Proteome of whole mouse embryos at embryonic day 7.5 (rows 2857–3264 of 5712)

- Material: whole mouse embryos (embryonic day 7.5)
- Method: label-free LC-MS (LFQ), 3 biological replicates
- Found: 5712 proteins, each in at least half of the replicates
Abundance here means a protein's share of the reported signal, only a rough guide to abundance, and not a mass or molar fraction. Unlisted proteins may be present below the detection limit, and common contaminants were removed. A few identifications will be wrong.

Gpn1 [Q8VCE2]: 24 ppm; Dlgap5 [Q8K4R9]: 24 ppm; Sh3bp1 [P55194]: 24 ppm; Naa40 [Q8VE10]: 24 ppm; Magt1 [Q9CQY5]: 24 ppm; Gcdh [Q60759]: 24 ppm; Pnkp [Q9JLV6]: 24 ppm; Skic3 [F8VPK0]: 24 ppm; Nepro [Q8R2U2]: 24 ppm; Anapc2 [Q8BZQ7]: 24 ppm; Calcoco1 [Q8CGU1]: 24 ppm; Polr2d [Q9D7M8]: 24 ppm; Ccdc12 [Q8R344]: 24 ppm; Apmap [Q9D7N9]: 24 ppm; Pde12 [Q3TIU4]: 24 ppm; Cdca2 [Q14B71]: 24 ppm; Pole2 [O54956]: 24 ppm; Rer1 [Q9CQU3]: 24 ppm; Znf598 [Q80YR4]: 24 ppm; Pef1 [Q8BFY6]: 24 ppm; Znhit6 [Q3UFB2]: 24 ppm.
Sypl1 [O09117]: 24 ppm; Mrps35 [Q8BJZ4]: 24 ppm; Cog7 [Q3UM29]: 24 ppm; Dhps [Q3TXU5]: 24 ppm; Tox4 [Q8BU11]: 24 ppm; Fkbp10 [Q61576]: 24 ppm; Mprip [P97434]: 24 ppm; Reep5 [Q9CQG4]: 24 ppm; Ndufs7 [Q9DC70]: 24 ppm; Ubr7 [Q8BU04]: 24 ppm; Gnpat [P98192]: 24 ppm; Nck1 [Q99M51]: 24 ppm; Pdlim7 [Q3TJD7]: 24 ppm; Commd3 [Q63829]: 24 ppm; Mrps23 [Q8VE22]: 24 ppm; Ubxn4 [A0A0R4J078]: 24 ppm; Cmtr1 [Q9DBC3]: 24 ppm; Tdrd3 [Q91W18]: 24 ppm; Stk26 [Q99JT2]: 24 ppm; Crip2 [Q9DCT8]: 24 ppm; Pask [Q8CEE6]: 24 ppm.
Tdp1 [Q8BJ37]: 24 ppm; Zc3h13 [E9Q784]: 24 ppm; Ppie [Q9QZH3]: 24 ppm; Pou2f1 [P25425]: 24 ppm; Golga5 [Q9QYE6]: 24 ppm; Vti1b [O88384]: 23 ppm; Cldn6 [Q9Z262]: 23 ppm, seen in 2 of 3; Pml [Q60953]: 23 ppm; Ubr1 [O70481]: 23 ppm; Trip11 [E9Q512]: 23 ppm; Srp19 [Q9D7A6]: 23 ppm; Vps28 [Q9D1C8]: 23 ppm; Tubgcp2 [Q921G8]: 23 ppm; Stk4 [Q9JI11]: 23 ppm; Creld2 [Q9CYA0]: 23 ppm; Vps25 [Q9CQ80]: 23 ppm; F11r [O88792]: 23 ppm; Rnaseh2b [Q80ZV0]: 23 ppm; Mrps7 [Q80X85]: 23 ppm; Nfyc [P70353]: 23 ppm; P3h1 [Q3V1T4]: 23 ppm.
Clpb [Q60649]: 23 ppm; Dpm1 [O70152]: 23 ppm; Spc25 [Q3UA16]: 23 ppm; Mrrf [Q9D6S7]: 23 ppm; Vac14 [Q80WQ2]: 23 ppm; Chchd6 [Q91VN4]: 23 ppm; Cdkn2aipnl [Q9D211]: 23 ppm; Creb1 [Q01147]: 23 ppm; Bin1 [O08539]: 23 ppm; Znf280c [Q6P3Y5]: 23 ppm; Tbcc [Q8VCN9]: 23 ppm; Fnbp4 [Q6ZQ03]: 23 ppm; Naa16 [Q9DBB4]: 23 ppm; Abcd3 [P55096]: 23 ppm; Etfdh [Q921G7]: 23 ppm; Cog1 [Q9Z160]: 23 ppm; Arxes2/Arxes1 [C0HK80]: 23 ppm; Sra1 [Q80VJ2]: 23 ppm; Frg1 [P97376]: 23 ppm; Aif1l [Q9EQX4]: 23 ppm; Fblim1 [Q71FD7]: 23 ppm.
Acadvl [P50544]: 23 ppm; Ube2h [P62257]: 23 ppm; Pam16 [Q9CQV1]: 23 ppm; Slc12a2 [P55012]: 23 ppm; Nudt2 [P56380]: 23 ppm; Hkdc1 [Q91W97]: 23 ppm; Msh3 [B2RWY6]: 23 ppm; Ezh2 [Q61188]: 23 ppm; Adprs [Q8CG72]: 23 ppm; Cadm1 [Q8R5M8]: 23 ppm; Hibadh [Q99L13]: 23 ppm; Dus2 [Q9D7B1]: 23 ppm; Suz12 [Q80U70]: 22 ppm; Lrch4 [Q921G6]: 22 ppm; Uap1l1 [Q3TW96]: 22 ppm; Hm13 [Q9D8V0]: 22 ppm; Ifitm2 [Q99J93]: 22 ppm; Mfn1 [Q811U4]: 22 ppm; Fbxw11 [Q5SRY7]: 22 ppm; Vamp8 [O70404]: 22 ppm; Sdf2l1 [Q9ESP1]: 22 ppm.
Fkbp15 [Q6P9Q6]: 22 ppm; Pecr [Q99MZ7]: 22 ppm; Ttc5 [Q99LG4]: 22 ppm; Slc39a10 [Q6P5F6]: 22 ppm; Fbxo21 [Q8VDH1]: 22 ppm; Exosc1 [Q9DAA6]: 22 ppm; Limd2 [Q8BGB5]: 22 ppm; Scly [Q9JLI6]: 22 ppm; Atg4b [Q8BGE6]: 22 ppm; Swi5 [Q8K3D3]: 22 ppm; Fhl3 [Q9R059]: 22 ppm; Epb41l5 [Q8BGS1]: 22 ppm; Gyg1 [Q9R062]: 22 ppm; Ado [Q6PDY2]: 22 ppm; Taf15 [Q8BQ46]: 22 ppm; Ndufb11 [O09111]: 22 ppm; Mrpl4 [Q9DCU6]: 22 ppm; Cr1l [Q64735]: 22 ppm; Pard3 [Q99NH2]: 22 ppm; Rrp15 [Q9CYX7]: 22 ppm; Stag1 [Q9D3E6]: 22 ppm.
Stx3 [Q64704]: 22 ppm; Ankrd28 [Q505D1]: 22 ppm; Cog4 [Q8R1U1]: 22 ppm; Smap [Q9R0P4]: 22 ppm; Tma16 [Q9CR02]: 22 ppm; Carmil1 [Q6EDY6]: 22 ppm; Wasf2 [Q8BH43]: 22 ppm; Rala [P63321]: 22 ppm; Usp8 [Q80U87]: 22 ppm; Ufc1 [Q9CR09]: 22 ppm; Hmox1 [P14901]: 22 ppm; Riox1 [Q9JJF3]: 22 ppm; Arhgap5 [P97393]: 22 ppm; Ncapg2 [Q6DFV1]: 22 ppm; Psrc1 [Q9D0P7]: 22 ppm; Utp25 [Q8BTT6]: 22 ppm; Slx9 [P58468]: 22 ppm; D8Ertd738e [Q8R1F0]: 22 ppm; Sparc [P07214]: 22 ppm; Amdhd2 [Q8JZV7]: 22 ppm; Gpd1l [Q3ULJ0]: 22 ppm.
Plin2 [P43883]: 22 ppm; Vps52 [Q8C754]: 22 ppm; Armc1 [Q9D7A8]: 22 ppm; Acad8 [Q9D7B6]: 22 ppm; Sfswap [Q3USH5]: 22 ppm; Znf687 [Q9D2D7]: 22 ppm; Nom1 [Q3UFM5]: 21 ppm; Rad51 [Q08297]: 21 ppm; Rhot1 [Q8BG51]: 21 ppm; Parg [O88622]: 21 ppm; Skp2 [Q9Z0Z3]: 21 ppm; Farp1 [F8VPU2]: 21 ppm; Mtmr9 [Q9Z2D0]: 21 ppm; Dhx33 [Q80VY9]: 21 ppm; Fdxr [Q61578]: 21 ppm; Atr [Q9JKK8]: 21 ppm; Lpcat3 [Q91V01]: 21 ppm; Pias4 [Q9JM05]: 21 ppm; Hmgn1 [P18608]: 21 ppm; Setd1a [E9PYH6]: 21 ppm; Sort1 [Q6PHU5]: 21 ppm.
Derl1 [Q99J56]: 21 ppm; Ciao1 [Q99KN2]: 21 ppm; Ndufb3 [Q9CQZ6]: 21 ppm; Cbx2 [P30658]: 21 ppm; Sec11a [Q9R0P6]: 21 ppm; Pole3 [Q9JKP7]: 21 ppm; Lrrfip2 [Q91WK0]: 21 ppm; Tcaf1 [Q8BNE1]: 21 ppm; Polr1f [Q78WZ7]: 21 ppm; Rbms1 [Q91W59]: 21 ppm; Trappc8 [Q8BJI6]: 21 ppm; Krt7 [Q9DCV7]: 21 ppm; Bag3 [Q9JLV1]: 21 ppm; Pus10 [Q9D3U0]: 21 ppm; Alg2 [Q9DBE8]: 21 ppm; Nrbp1 [Q99J45]: 21 ppm; Dnajc17 [Q91WT4]: 21 ppm; Stk38 [Q91VJ4]: 21 ppm; Bud23 [Q9CY21]: 21 ppm; Sars2 [Q9JJL8]: 21 ppm; Drosha [Q5HZJ0]: 21 ppm.
Pals1 [Q9JLB2]: 21 ppm; Jpt1 [P97825]: 21 ppm; Dffa [O54786]: 21 ppm; Hibch [Q8QZS1]: 21 ppm; Agfg1 [Q8K2K6]: 21 ppm; Lamtor2 [Q9JHS3]: 21 ppm; Spryd4 [Q91WK1]: 21 ppm; Golga4 [Q91VW5]: 21 ppm; Cecr2 [E9Q2Z1]: 21 ppm; Phldb2 [Q8K1N2]: 21 ppm; Stx5 [Q8K1E0]: 21 ppm; Med4 [Q9CQA5]: 21 ppm; Igf1r [Q60751]: 21 ppm; Pom121 [Q8K3Z9]: 21 ppm; Lactb2 [Q99KR3]: 21 ppm; Osbpl11 [Q8CI95]: 21 ppm; Bckdhb [Q6P3A8]: 21 ppm; Cpd [O89001]: 21 ppm; Nme3 [Q9WV85]: 21 ppm; Golga3 [P55937]: 21 ppm; Rbfox2 [Q8BP71]: 21 ppm.
Mrps26 [Q80ZS3]: 20 ppm; Dmxl1 [Q6PNC0]: 20 ppm; Vps13c [Q8BX70]: 20 ppm; Eif4a2 [P10630]: 20 ppm; Guk1 [Q64520]: 20 ppm; Ndufc2 [Q9CQ54]: 20 ppm; Nudt11/Nudt10 [P0C028]: 20 ppm; Fsaf1 [Q8CIL4]: 20 ppm; Ints5 [Q8CHT3]: 20 ppm; Aak1 [Q3UHJ0]: 20 ppm; Bpnt2 [Q80V26]: 20 ppm; Chmp3 [Q9CQ10]: 20 ppm; Tmsb10 [Q6ZWY8]: 20 ppm; Exoc3 [Q6KAR6]: 20 ppm; Plod1 [Q9R0E2]: 20 ppm; Foxred1 [Q3TQB2]: 20 ppm; Tgm2 [P21981]: 20 ppm; Cdk5rap3 [Q99LM2]: 20 ppm; Ankzf1 [Q80UU1]: 20 ppm; Htt [P42859]: 20 ppm; Tspan6 [O70401]: 20 ppm.
Rrp8 [Q9DB85]: 20 ppm; Ppp6r1 [Q7TSI3]: 20 ppm; Gclm [O09172]: 20 ppm; Reps1 [O54916]: 20 ppm; Tax1bp1 [Q3UKC1]: 20 ppm; Vps26c [O35075]: 20 ppm; Cd9 [P40240]: 20 ppm; Snx9 [Q91VH2]: 20 ppm; Eri1 [Q7TMF2]: 20 ppm; Babam2 [Q8K3W0]: 20 ppm; Dck [P43346]: 20 ppm; Itpr3 [P70227]: 20 ppm; Gtf3c2 [Q8BL74]: 20 ppm; Osbp [Q3B7Z2]: 20 ppm; Herc2 [Q4U2R1]: 20 ppm; Trappc11 [B2RXC1]: 20 ppm; Ppp1r21 [Q3TDD9]: 20 ppm; Myo9b [Q9QY06]: 20 ppm; Pdcd2 [P46718]: 20 ppm; Chek2 [Q9Z265]: 20 ppm; Pgm2 [Q7TSV4]: 20 ppm.
Fnbp1l [Q8K012]: 20 ppm; Eef1akmt1 [Q9CY45]: 20 ppm; Mrpl23 [O35972]: 20 ppm; Akap13 [E9Q394]: 20 ppm; Uncharacterized protein C1orf50 homolog (Q5EBG8): 20 ppm; Gtse1 [Q8R080]: 20 ppm; Hjurp [Q6PG16]: 20 ppm; Mepce [Q8K3A9]: 20 ppm; Ttc1 [Q91Z38]: 20 ppm; Ppp2r5e [Q61151]: 20 ppm; Pms1 [Q8K119]: 20 ppm; Dhx35 [Q8K1G9]: 20 ppm; Nfu1 [Q9QZ23]: 20 ppm; Fam169a [Q5XG69]: 20 ppm; Rbp4 [Q00724]: 20 ppm; Abt1 [Q9QYL7]: 20 ppm; Taf9 [Q8VI33]: 20 ppm; Heatr5a [Q5PRF0]: 20 ppm; Mrps21 [P58059]: 20 ppm; Pea15 [Q62048]: 20 ppm; Ube2e3 [P52483]: 20 ppm.
Samd1 [D3YXK1]: 20 ppm; Ak3 [Q9WTP7]: 20 ppm; Tmx2 [Q9D710]: 20 ppm; Praf2 [Q9JIG8]: 20 ppm; Zscan10 [Q3URR7]: 20 ppm; Rab35 [Q6PHN9]: 20 ppm; Msi2 [Q920Q6]: 20 ppm; Tor1aip1 [Q921T2]: 20 ppm; Mrpl45 [Q9D0Q7]: 20 ppm; Galm [Q8K157]: 20 ppm; Ppa2 [Q91VM9]: 20 ppm; Prkcd [P28867]: 20 ppm; Vkorc1l1 [Q6TEK5]: 19 ppm; Rnf214 [Q8BFU3]: 19 ppm; Lsm14b [Q8CGC4]: 19 ppm; Nynrin [Q5DTZ0]: 19 ppm; Phactr4 [Q501J7]: 19 ppm; Slc7a5 [Q9Z127]: 19 ppm; Ppif [Q99KR7]: 19 ppm; Mpdz [Q8VBX6]: 19 ppm; Prc1 [Q99K43]: 19 ppm.
Mga [A2AWL7]: 19 ppm; Crtap [Q9CYD3]: 19 ppm; Lrba [Q9ESE1]: 19 ppm; Cmss1 [Q9CZT6]: 19 ppm; Cryzl1 [Q921W4]: 19 ppm; Polr3e [Q9CZT4]: 19 ppm; Taok1 [Q5F2E8]: 19 ppm; Psmg3 [Q9CZH3]: 19 ppm; Dennd6a [Q8BH65]: 19 ppm; Muc13 [P19467]: 19 ppm; Tnpo2 [Q99LG2]: 19 ppm; Snap47 [Q8R570]: 19 ppm; Rnf7 [Q9WTZ1]: 19 ppm; Marchf5 [Q3KNM2]: 19 ppm; Thoc7 [Q7TMY4]: 19 ppm; Dhx16 [G3X8X0]: 19 ppm; Ube2g1 [P62254]: 19 ppm; Rps19bp1 [Q8C6B9]: 19 ppm; Stn1 [Q8K2X3]: 19 ppm; Hook1 [Q8BIL5]: 19 ppm; Nav1 [Q8CH77]: 19 ppm.
Chlsn [Q9CXL3]: 19 ppm; Mrps28 [Q9CY16]: 19 ppm; Ech1 [O35459]: 19 ppm; Maz [P56671]: 19 ppm; Smad5 [P97454]: 19 ppm; Nufip1 [Q9QXX8]: 19 ppm; Cdca7 [Q9D0M2]: 19 ppm; Appl1 [Q8K3H0]: 19 ppm; Pik3c3 [Q6PF93]: 19 ppm; Taf6 [Q62311]: 19 ppm; Galnt7 [Q80VA0]: 19 ppm; Thg1l [Q9CY52]: 19 ppm; Fat1 [F2Z4A3]: 19 ppm; Apoh [Q01339]: 19 ppm; Spart [Q8R1X6]: 19 ppm; Qtrt2 [B8ZXI1]: 19 ppm; Gsk3a [Q2NL51]: 19 ppm; Coil [Q5SU73]: 19 ppm; Naxd [Q9CZ42]: 19 ppm; Txnl4a [P83877]: 19 ppm; Bag5 [Q8CI32]: 19 ppm.
Pcyox1l [Q8C7K6]: 19 ppm; Otud6b [Q8K2H2]: 19 ppm; Pcyt2 [Q922E4]: 19 ppm; Tyw1 [Q8BJM7]: 19 ppm; Scamp1 [Q8K021]: 19 ppm; Gpsm1 [Q6IR34]: 19 ppm; Fads1 [Q920L1]: 19 ppm; Sh3pxd2b [A2AAY5]: 18 ppm; Mtarc2 [Q922Q1]: 18 ppm; Ect2 [Q07139]: 18 ppm; Zmiz1 [Q6P1E1]: 18 ppm; Lrrfip1 [Q3UZ39]: 18 ppm; Nubp2 [Q9R061]: 18 ppm; Strn3 [B2RQS1]: 18 ppm; Fbxl18 [Q3U4A0]: 18 ppm; Bcar1 [Q61140]: 18 ppm; Ahdc1 [Q6PAL7]: 18 ppm; Rars2 [Q3U186]: 18 ppm; Eif1a [Q60872]: 18 ppm, seen in 2 of 3; Mtnd4 [P03911]: 18 ppm; Mrps31 [Q61733]: 18 ppm.
Ndufb1 [P0DN34]: 18 ppm; Ppil4 [Q9CXG3]: 18 ppm; Prrc1 [Q3UPH1]: 18 ppm; Znf532 [Q6NXK2]: 18 ppm; Mapre2 [Q8R001]: 18 ppm; Dhrs7b [Q99J47]: 18 ppm; Dbt [P53395]: 18 ppm; Agpat3 [Q9D517]: 18 ppm; Eif4e2 [Q0P688]: 18 ppm; Ccdc9 [Q8VC31]: 18 ppm; Vps33b [P59016]: 18 ppm; Reep6 [Q9JM62]: 18 ppm; Acadsb [Q9DBL1]: 18 ppm; Acot13 [Q9CQR4]: 18 ppm; Usp3 [Q91W36]: 18 ppm; Ighm [P01872]: 18 ppm; Vps51 [Q3UVL4]: 18 ppm; Emc3 [Q99KI3]: 18 ppm; Aldh4a1 [Q8CHT0]: 18 ppm; Lyz2 [P08905]: 18 ppm; Llgl2 [Q3TJ91]: 18 ppm.
Dcun1d1 [Q9QZ73]: 18 ppm; Haus6 [Q6NV99]: 18 ppm; Ostc [Q78XF5]: 18 ppm, seen in 2 of 3; Use1 [Q9CQ56]: 18 ppm; Vps11 [Q91W86]: 18 ppm; Cetn2 [Q9R1K9]: 18 ppm; Hpcal1 [P62748]: 18 ppm; Hars2 [Q99KK9]: 18 ppm; Znf516 [Q7TSH3]: 18 ppm; Pdxp [P60487]: 18 ppm; Mrpl10 [Q3TBW2]: 18 ppm; Fabp3 [P11404]: 18 ppm; Nelfe [P19426]: 18 ppm; Npc1 [O35604]: 18 ppm; Adgrl2 [Q8JZZ7]: 18 ppm; Aldh5a1 [Q8BWF0]: 18 ppm; Xpo6 [Q924Z6]: 18 ppm; Znf22 [Q9ERU3]: 18 ppm; Rpl37 [Q9D823]: 18 ppm; Mios [Q8VE19]: 18 ppm; Iscu [Q9D7P6]: 18 ppm.
Cemip2 [Q5FWI3]: 18 ppm; Pcdh1 [Q8CFX3]: 18 ppm; Klc2 [D3YXZ3]: 18 ppm; Tmed4 [Q8R1V4]: 18 ppm; Snf8 [Q9CZ28]: 18 ppm; Ncapd3 [Q6ZQK0]: 18 ppm; Unc119b [Q8C4B4]: 18 ppm; Zyg11b [Q3UFS0]: 18 ppm; Pigt [Q8BXQ2]: 18 ppm.